# VIT_09s0002g06000, Cytochrome c oxidase subunit 5b-2, mitochondrial in Vitis vinifera [D7U0W2]

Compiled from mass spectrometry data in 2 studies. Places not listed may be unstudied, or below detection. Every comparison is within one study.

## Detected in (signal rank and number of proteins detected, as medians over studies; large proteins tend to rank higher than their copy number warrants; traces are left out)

- berry skin (Vitis vinifera with Vitis labrusca)	#240 of 820 (1 study)
- berry skin	#390 of 1000 (1 study)
- berry skin (Vitis vinifera with Vitis berlandieri with Vitis riparia)	#400 of 1000 (1 study)
- berry mesocarp	#770 of 1400 (1 study)

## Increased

- berry mesocarp of Niagara Rosada grapevine | veraison vs pre-veraison | 1.7× (n=3)